Saccharomyces cerevisiae ANY1, Scramblase ANY1 [Q03687]

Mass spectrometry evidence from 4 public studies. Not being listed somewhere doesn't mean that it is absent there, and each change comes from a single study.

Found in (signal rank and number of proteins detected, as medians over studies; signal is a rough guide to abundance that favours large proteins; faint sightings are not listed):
  cultured cells | rank 2400 of 3800 (1 study)

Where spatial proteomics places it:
  Golgi apparatus | yeast cells
  golgi apparatus | yeast cells